# Anks1b (Ankyrin repeat and sterile alpha motif domain-containing protein 1B) in Rattus norvegicus

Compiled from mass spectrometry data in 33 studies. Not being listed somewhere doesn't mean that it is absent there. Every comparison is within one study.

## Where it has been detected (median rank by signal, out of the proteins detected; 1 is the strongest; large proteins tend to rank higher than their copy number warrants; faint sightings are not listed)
frontal cortex: #430 of 6700 (1 study)
lateral septum: #500 of 3800 (1 study)
neocortex: #570 of 3300 (1 study)
hippocampus: #780 of 4200 (10 studies, middle half 700 to 1000)
visual cortex: #550 of 1900 (1 study)
nucleus accumbens: #1100 of 5900 (2 studies, 910 to 1400)
medial amygdala: #1300 of 4500 (1 study)
cerebellum molecular layer: #1500 of 5100 (1 study)
cerebral cortex: #1500 of 3900 (1 study)
brain: #1400 of 3100 (8 studies, middle half 760 to 1600)
medial prefrontal cortex: #2100 of 4500 (1 study)
cerebellar white matter: #2200 of 4900 (1 study)
spinal cord: #2500 of 5700 (2 studies, 1800 to 3300)
cortical neurons: #3200 of 4700 (1 study)

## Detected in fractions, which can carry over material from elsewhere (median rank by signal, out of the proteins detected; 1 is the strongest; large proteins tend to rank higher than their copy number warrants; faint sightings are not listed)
frontal cortex, synaptosomes: #300 of 6700 (1 study)
hippocampus, synaptosomes: #320 of 2100 (1 study)
prefrontal cortex, synaptosomes: #400 of 1800 (1 study)
striatum, membranes: #570 of 2400 (1 study)
hippocampus, synaptoneurosomes: #990 of 3800 (1 study)

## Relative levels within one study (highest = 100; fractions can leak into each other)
brain 100

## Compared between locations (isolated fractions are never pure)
Rattus norvegicus brain | synaptic vesicle fraction vs synaptosome fraction | 21× lower (n=3)
Rattus norvegicus | liver vs brain | quantified only in brain (n=8, technical repeats)